**rpsU, Small ribosomal subunit protein bS21 in Zymomonas mobilis**

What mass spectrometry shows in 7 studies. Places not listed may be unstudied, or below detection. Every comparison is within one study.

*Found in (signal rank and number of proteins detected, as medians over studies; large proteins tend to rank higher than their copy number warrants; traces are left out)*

cultured cells	rank 460 of 1500 (7 studies, 200 to 890)

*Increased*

25% hydrolysate vs minimal medium, in Zymomonas mobilis ZM4 cultures grown anaerobically: 1.9x (n=3)

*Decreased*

oxygen exposure for 60 min vs anaerobic time zero, in Zymomonas mobilis ZM4 cultures in minimal glucose medium: 2.1x (n=3)
oxygen exposure for 120 min vs anaerobic time zero, in Zymomonas mobilis ZM4 cultures in minimal glucose medium: 3.2x (n=3)
aerobic vs anaerobic growth, rich medium, growth phase, in Zymomonas mobilis ZM4 cells grown in rich medium with glucose: 1.5x (n=3)